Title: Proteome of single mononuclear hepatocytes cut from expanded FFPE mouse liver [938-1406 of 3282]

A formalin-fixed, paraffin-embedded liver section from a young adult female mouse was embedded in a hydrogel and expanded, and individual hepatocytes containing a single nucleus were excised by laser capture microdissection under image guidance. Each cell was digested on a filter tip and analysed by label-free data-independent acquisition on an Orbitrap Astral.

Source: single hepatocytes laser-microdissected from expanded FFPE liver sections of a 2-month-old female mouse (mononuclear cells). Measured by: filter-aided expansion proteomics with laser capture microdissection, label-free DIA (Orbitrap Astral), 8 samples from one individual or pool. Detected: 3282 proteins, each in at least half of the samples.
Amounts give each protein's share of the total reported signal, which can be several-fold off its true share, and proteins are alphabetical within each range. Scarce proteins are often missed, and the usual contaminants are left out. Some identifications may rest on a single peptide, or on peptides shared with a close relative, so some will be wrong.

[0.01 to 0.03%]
A1cf [Q5YD48]; Aacs [Q9D2R0]; Abcb11 [Q9QY30]; Abcb7 [Q61102]; Abce1 [P61222]; Abcf1 [Q6P542]; Acaa1a [Q921H8]; Acacb [E9Q4Z2]; Acad10 [Q8K370]; Acad9 [Q8JZN5]; Acbd5 [Q5XG73]; Acin1 [Q9JIX8]; Acot12 [Q9DBK0]; Acot7 [Q91V12].
Acp6 [Q8BP40]; Acss2 [Q9QXG4]; Actn1 [Q7TPR4]; Adhfe1 [Q8R0N6]; Adi1 [Q99JT9]; Adrm1 [Q9JKV1]; Adsl [P54822]; Adss2 [P46664]; Afg3l2 [Q8JZQ2]; Ak4 [Q9WUR9]; Akap8l [Q9R0L7]; Anxa11 [P97384]; Anxa4 [P97429]; Ap1g1 [P22892].
Ap2b1 [Q9DBG3]; Apeh [Q8R146]; Api5 [O35841]; Apoo [Q9DCZ4]; Apool [Q78IK4]; Arf4 [P61750]; Arhgdia [Q99PT1]; Arl1 [P61211]; Arl8b [Q9CQW2]; Arpc1b [Q9WV32]; Arpc2 [Q9CVB6]; Arpc5 [Q9CPW4]; Asph [Q8BSY0]; Atg7 [Q9D906].
Atp5f1e [P56382]; Atp5mg [Q9CPQ8]; Atp6v1a [P50516]; Atp6v1e1 [P50518]; Bub3 [Q9WVA3]; Ca5a [P23589]; Cand1 [Q6ZQ38]; Cap1 [P40124]; Capns1 [O88456]; Caprin1 [Q60865]; Cbr4 [Q91VT4]; Cdc42 [P60766]; Cenpv [Q9CXS4]; Cept1 [Q8BGS7].
Chchd2 [Q9D1L0]; Ckmt1 [P30275]; Clic4 [Q9QYB1]; Clpp [O88696]; Clpx [Q9JHS4]; Clybl [Q8R4N0]; Cmah [Q61419]; Cmas [Q99KK2]; Cnbp [P53996]; Cnn3 [Q9DAW9]; Col5a1/Col11a1 [O88207]; Col7a1 [Q63870]; Copb1 [Q9JIF7]; Copz1 [P61924].
Cox5a [P12787]; Cox6a1 [P43024]; Cp [Q61147]; Cpq [Q9WVJ3]; Cttn [Q60598]; Cul1 [Q9WTX6]; Cul2 [Q9D4H8]; Cyc1 [Q9D0M3]; Cyp2a5 [P20852]; Cyp2c37 [P56654]; Cyp8b1 [O88962]; Ddx21 [Q9JIK5]; Ddx39a [Q8VDW0]; Ddx6 [P54823].
Dera [Q91YP3]; Dglucy [Q8BH86]; Dhcr7 [O88455]; Dhrs7 [Q9CXR1]; Dhx15 [O35286]; Dkc1 [Q9ESX5]; Dnah8 [Q91XQ0]; Dnaja1 [P63037]; Dnaja3 [Q99M87]; Dnajb11 [Q99KV1]; Dnajc11 [Q5U458]; Dnm1l [Q8K1M6]; Dpp3 [Q99KK7]; Drc1 [Q3USS3].
Ech1 [O35459]; Echdc3 [Q9D7J9]; Egfr [Q01279]; Ehd3 [Q9QXY6]; Eif2a [Q8BJW6]; Eif2s2 [Q99L45]; Eif3b [Q8JZQ9]; Eif3d [O70194]; Eif3f [Q9DCH4]; Eif3g [Q9Z1D1]; Eif3h [Q91WK2]; Eif3i [Q9QZD9]; Eif3j1/Eif3j2 [Q3UGC7]; Eif4a2 [P10630].
Eif4a3 [Q91VC3]; Eif4e [P63073]; Eif4h [Q9WUK2]; Eif5 [P59325]; Eif6 [O55135]; Elob [P62869]; Endog [O08600]; Eppk1 [Q8R0W0]; Erap1 [Q9EQH2]; Erlin2 [Q8BFZ9]; Erp29 [P57759]; Ewsr1 [Q61545]; Faah [O08914]; Fam162a [Q9D6U8].
Farsb [Q9WUA2]; Fbxo22 [Q78JE5]; Fdps [Q920E5]; Fdx1 [P46656]; Fgb [Q8K0E8]; Fkbp11 [Q9D1M7]; Fkbp3 [Q62446]; Flna [Q8BTM8]; Fmr1 [P35922]; Fubp1 [Q91WJ8]; Fus [P56959]; G3bp1 [P97855]; G3bp2 [P97379]; Gale [Q8R059].
Galt [Q03249]; Gar1 [Q9CY66]; Gart [Q64737]; Gatd3 [Q9D172]; Gba1 [P17439]; Gcn1 [E9PVA8]; Gda [Q9R111]; Gdi1 [P50396]; Get3 [O54984]; Glrx [Q9QUH0]; Glrx3 [Q9CQM9]; Glul [P15105]; Gnpnat1 [Q9JK38]; Gpam [Q61586].
Gpd1l [Q3ULJ0]; Gphn [Q8BUV3]; Gps1 [Q99LD4]; Gpt2 [Q8BGT5]; Gpx4 [O70325]; Gsdmd [Q9D8T2]; Gspt1 [Q8R050]; Gss [P51855]; Gstm3 [P19639]; Gstm4 [Q8R5I6]; H1-5 [P43276]; H2-D1 [P01899]; Hal [P35492]; Hdac1 [O09106].
Hdhd2 [Q3UGR5]; Hm13 [Q9D8V0]; Hmgn5 [Q9JL35]; Hnrnpl [Q8R081]; Hnrnpul2 [Q00PI9]; Hp [Q61646]; Hp1bp3 [Q3TEA8]; Hpgd [Q8VCC1]; Hprt1 [P00493]; Hspa2 [P17156]; Hsph1 [Q61699]; Iars2 [Q8BIJ6]; Ilf3 [Q9Z1X4]; Impa1 [O55023].
Irgm1 [Q60766]; Isoc2a [P85094]; Itpr3 [P70227]; Kars1 [Q99MN1]; Kif5b [Q61768]; Kntc1 [Q8C3Y4]; Kpna3 [O35344]; Kpnb1 [P70168]; L2hgdh [Q91YP0]; Lamp2 [P17047]; Lars1 [Q8BMJ2]; Lcp1 [Q61233]; Ldah [Q8BVA5]; Letm1 [Q9Z2I0].
Lima1 [Q9ERG0]; Lonp2 [Q9DBN5]; Lrp1 [Q91ZX7]; Lsr [Q99KG5]; Magt1 [Q9CQY5]; Man2a1 [P27046]; Map2k3 [O09110]; Mars1 [Q68FL6]; Mat2a [Q3THS6]; Mat2b [Q99LB6]; Matr3 [Q8K310]; Mecr [Q9DCS3]; Memo1 [Q91VH6]; Mgll [O35678].
Mia2 [Q91ZV0]; Mpdu1 [Q9R0Q9]; Mri1 [Q9CQT1]; Mrpl12 [Q9DB15]; Mup17 [B5X0G2]; Mvp [Q9EQK5]; Mybbp1a [Q7TPV4]; Myh14 [Q6URW6]; Myo1b [P46735]; Myo6 [Q64331]; Nampt [Q99KQ4]; Nans [Q99J77]; Napa [Q9DB05]; Nat2 [P50295].
Naxd [Q9CZ42]; Ndufa1 [O35683]; Ndufa11 [Q9D8B4]; Ndufa12 [Q7TMF3]; Ndufa2 [Q9CQ75]; Ndufa5 [Q9CPP6]; Ndufb5 [Q9CQH3]; Ndufb6 [Q3UIU2]; Ndufb7 [Q9CR61]; Ndufs4 [Q9CXZ1]; Nfia [Q02780]; Nfs1 [Q9Z1J3]; Nolc1 [E9Q5C9]; Nono [Q99K48].
Npepl1 [Q6NSR8]; Npepps [Q11011]; Nsdhl [Q9R1J0]; Nsfl1c [Q9CZ44]; Nucks1 [Q80XU3]; Nudc [O35685]; Nudt19 [P11930]; Nup210 [Q9QY81]; Oat [P29758]; Pabpn1 [Q8CCS6]; Pafah2 [Q8VDG7]; Parp9 [Q8CAS9]; Pctp [P53808]; Pdxk [Q8K183].
Pdzk1 [Q9JIL4]; Pfas [Q5SUR0]; Pfkfb1 [P70266]; Pfkm [P47857]; Pgm3 [Q9CYR6]; Pgp [Q8CHP8]; Pgrmc2 [Q80UU9]; Phrf1 [A6H619]; Pik3cg [Q9JHG7]; Pm20d1 [Q8C165]; Pmm2 [Q9Z2M7]; Pmpca [Q9DC61]; Pmpcb [Q9CXT8]; Poldip2 [Q91VA6].
Polr2a [P08775]; Ppa2 [Q91VM9]; Ppm1a [P49443]; Ppp1ca [P62137]; Ppp1cb [P62141]; Ppp2r1a [Q76MZ3]; Prep [Q9QUR6]; Prkar2a [P12367]; Prkdc [P97313]; Prpf19 [Q99KP6]; Prpf8 [Q99PV0]; Psmb4 [P99026]; Psmb8 [P28063]; Psmc3 [O88685].
Psmc6 [P62334]; Psmd4 [O35226]; Psmd5 [Q8BJY1]; Psmd8 [Q9CX56]; Ptges3 [Q9R0Q7]; Ptgr2 [Q8VDQ1]; Pxmp2 [P42925]; Qars1 [Q8BML9]; Rab11b [P46638]; Rab2a [P53994]; Rab6a [P35279]; Rbbp4 [Q60972]; Rbm39 [Q8VH51]; Rbmxl1 [Q91VM5].
Rbp4 [Q00724]; Rdh11 [Q9QYF1]; Retsat [Q64FW2]; Rnpep [Q8VCT3]; Rpl19 [P84099]; Rpl21 [O09167]; Rpl38 [Q9JJI8]; Rps21 [Q9CQR2]; Rps27 [Q6ZWU9]; Rps5 [P97461]; Ruvbl2 [Q9WTM5]; Samm50 [Q8BGH2]; Sarnp [Q9D1J3]; Sars1 [P26638].
Sbds [P70122]; Scarb1 [Q61009]; Scly [Q9JLI6]; Scrn2 [Q8VCA8]; Sec24a [Q3U2P1]; Sec63 [Q8VHE0]; Serbp1 [Q9CY58]; Serpinb1a [Q9D154]; Serpinb2 [P12388]; Serpinc1 [P32261]; Set [Q9EQU5]; Sf3b1 [Q99NB9]; Sf3b2 [Q3UJB0]; Sfn [O70456].
Sh3bgrl [Q9JJU8]; Shpk [Q9D5J6]; Slc10a1 [O08705]; Slc22a1 [O08966]; Slc25a12 [Q8BH59]; Slc25a23 [Q6GQS1]; Slc25a45 [Q8CFJ7]; Slc2a2 [P14246]; Slc35d1 [A2AKQ0]; Slc38a3 [Q9DCP2]; Slc67a1 [Q78KK3]; Snrnp200 [Q6P4T2]; Snrpb/Snrpn [P27048]; Snrpd2 [P62317].
Snrpe [P62305]; Snu13 [Q9D0T1]; Spcs2 [Q9CYN2]; Spcs3 [Q6ZWQ7]; Sptbn1 [Q62261]; Sqor [Q9R112]; Sri [Q6P069]; Srm [Q64674]; Srp68 [Q8BMA6]; Srsf1 [Q6PDM2]; Srsf7 [Q8BL97]; Ssb [P32067]; Sult1b1 [Q9QWG7]; Sumo2/Sumo3 [P61957].
Syne1 [Q6ZWR6]; Taco1 [Q8K0Z7]; Tagln3 [Q9R1Q8]; Thnsl2 [Q80W22]; Timm21 [Q8CCM6]; Timm8a1 [Q9WVA2]; Tln1 [P26039]; Tmed4 [Q8R1V4]; Tmem19 [Q91W52]; Tmem33 [Q9CR67]; Tmprss13 [Q5U405]; Tomm70 [Q9CZW5]; Top1 [Q04750]; Tpmt [O55060].
Tpt1 [P63028]; Tram1 [Q91V04]; Trim28 [Q62318]; U2af1 [Q9D883]; Ube2k [P61087]; Ube2l3 [P68037]; Ube2n [P61089]; Ubxn1 [Q922Y1]; Ufd1 [P70362]; Ufl1 [Q8CCJ3]; Ufm1 [P61961]; Uggt1 [Q6P5E4]; Upf1 [Q9EPU0]; Upf2 [A2AT37].
Uqcr11 [Q9CPX8]; Uqcrh [P99028]; Uqcrq [Q9CQ69]; Urad [Q283N4]; Uso1 [Q9Z1Z0]; Usp10 [P52479]; Usp14 [Q9JMA1]; Vapa [Q9WV55]; Vars1 [Q9Z1Q9]; Vim [P20152]; Wdr12 [Q9JJA4]; Ywhah [P68510]; Ywhaq [P68254].

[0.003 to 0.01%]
Abcc2 [Q8VI47]; Actr1a [P61164]; Adh4 [Q9QYY9]; Akr1e2 [Q9DCT1]; Amt [Q8CFA2]; Anxa1 [P10107]; Aox1 [O54754]; Apmap [Q9D7N9]; Arfgap2 [Q99K28]; Arpc1a [Q9R0Q6]; Arpc5l [Q9D898]; Atl2 [Q6PA06]; Bsg [P18572]; Camk2d [Q6PHZ2]; Ces1c [P23953]; Chd4 [Q6PDQ2]; Cnpy2 [Q9QXT0]; Ctsb [P10605]; Cyp3a25 [O09158]; Dazap1 [Q9JII5]; Denr [Q9CQJ6]; Deptor [Q570Y9]; Dido1 [Q8C9B9].
Dnaja2 [Q9QYJ0]; Eif4g2 [Q62448]; Erg28 [Q9ERY9]; Ergic1 [Q9DC16]; Etnk2 [A7MCT6]; Fxyd1 [Q9Z239]; Gfer [P56213]; Gldc [Q91W43]; Hrg [Q9ESB3]; Impdh2 [P24547]; Lgals3 [P16110]; Lmf1 [Q3U3R4]; Lmnb1 [P14733]; Mavs [Q8VCF0]; Mcee [Q9D1I5]; Mcts1 [Q9DB27]; Mia3 [Q8BI84]; Mtnd4 [P03911]; Mtx2 [O88441]; Nmi [O35309]; Nutf2 [P61971]; Ogfr [Q99PG2]; Pdap1 [Q3UHX2].
Pdcd4 [Q61823]; Pdcd5 [P56812]; Pdcd6 [P12815]; Phyhd1 [Q9DB26]; Plg [P20918]; Ppcs [Q8VDG5]; Prpf40a [Q9R1C7]; Rbm14 [Q8C2Q3]; Rhot1 [Q8BG51]; Rpl31 [P62900]; Ruvbl1 [P60122]; Selenoo [Q9DBC0]; Septin9 [Q80UG5]; Serpina1b [P22599]; Soat2 [O88908]; Srd5a1 [Q68FF9]; Srp54 [P14576]; Srrm2 [Q8BTI8]; Srrt [Q99MR6]; Stat1 [P42225]; Sts [P50427]; Stt3b [Q3TDQ1]; Tial1 [P70318].
Timm44 [O35857]; Tnpo3 [Q6P2B1]; Txndc17 [Q9CQM5]; Ube2i [P63280]; Ubr4 [A2AN08]; Ugt3a1 [Q3UP75]; Umps [P13439]; Uqcr10 [Q8R1I1]; Vps4b [P46467].